## Dmel\CG11127 (GH12965p), Drosophila melanogaster [Q7JRM5]

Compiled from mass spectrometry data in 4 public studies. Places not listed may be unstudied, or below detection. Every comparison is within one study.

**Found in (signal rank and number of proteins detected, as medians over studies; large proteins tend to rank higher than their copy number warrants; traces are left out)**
• prepupa  rank 3200 of 6900 (1 study)
• S2R+ cells  rank 2500 of 4200 (1 study)
• larva  rank 2900 of 5100 (2 studies, 2800 to 2900)

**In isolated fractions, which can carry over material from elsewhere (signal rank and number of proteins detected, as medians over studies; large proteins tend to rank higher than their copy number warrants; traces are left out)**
• S2 cells, lipid droplets  rank 1200 of 4100 (1 study)